SMALLER WITH VARIABLE BRANCHES (At1g56580), Arabidopsis thaliana

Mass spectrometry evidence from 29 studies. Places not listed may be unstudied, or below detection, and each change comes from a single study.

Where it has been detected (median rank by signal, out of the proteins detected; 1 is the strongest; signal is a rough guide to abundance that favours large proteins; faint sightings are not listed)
cultured cells — no. 970 of 4700 (2 studies, 420 to 1500)
rosette — no. 1100 of 3800 (3 studies, 870 to 1200)
seedling — no. 1300 of 4000 (11 studies, middle half 810 to 1600)
root — no. 1800 of 7600 (3 studies, 1500 to 3400)
whole plant — no. 1400 of 4500 (4 studies, 660 to 1600)
shoot — no. 1700 of 6000 (3 studies, 390 to 2900)
leaf epidermis — no. 1700 of 3700 (1 study)
leaf — no. 1700 of 3000 (4 studies, 1300 to 1700)
leaf epidermis (Arabidopsis thaliana with Fusarium graminearum) — no. 2200 of 3600 (1 study)

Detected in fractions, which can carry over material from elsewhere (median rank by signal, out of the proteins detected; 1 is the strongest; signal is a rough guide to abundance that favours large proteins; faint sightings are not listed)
hypocotyl, cytosol — no. 440 of 2900 (1 study)

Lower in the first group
Arabidopsis thaliana suspension cell cultures | phosphate vs phosphate-starved | quantified only in starved (n=4)
Arabidopsis thaliana suspension cell cultures | phosphite vs phosphate-starved | quantified only in starved (n=4)
whole seedlings of Arabidopsis thaliana Col-0 grown 3 days in the dark | 48 h white light vs 0 h (etiolated) | 1.8x (n=3)
whole seedlings of Arabidopsis thaliana Col-0 grown 3 days in the dark | 72 h white light vs 0 h (etiolated) | 1.9x (n=3)
whole seedlings of Arabidopsis thaliana Col-0 grown 3 days in the dark | 96 h white light vs 0 h (etiolated) | 1.7x (n=3)
shoots of Arabidopsis thaliana seedlings | 48 h phosphate resupply vs continued phosphate starvation | 2.9x (n=4)
Arabidopsis thaliana Col-0 plants | carbon starvation vs control with carbon | 3.2x (n=4)
Arabidopsis thaliana Col-0 plants | nitrogen starvation vs control with nitrogen | 1.7x (n=4)
Arabidopsis thaliana plants | carbon starvation vs control with carbon, in atg5 knockout | 5.4x (n=4)
Arabidopsis thaliana plants | nitrogen starvation vs control with nitrogen, in atg5 knockout | 2.2x (n=4); this study has 4 more such comparisons